LOC100785539 (Geranylgeranyl pyrophosphate synthase) in Glycine max

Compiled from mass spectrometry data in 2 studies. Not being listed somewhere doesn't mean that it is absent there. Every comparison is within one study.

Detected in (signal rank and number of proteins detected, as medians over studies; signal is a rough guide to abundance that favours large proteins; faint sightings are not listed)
leaf — no. 3500 of 7200 (1 study)
root — no. 3800 of 5500 (1 study)

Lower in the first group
roots including hypocotyl of 4-day-old soybean seedlings, flooding-tolerant mutant line | flooding (2 days) vs non-flooded, in mutant line | 3.3-fold (n=3)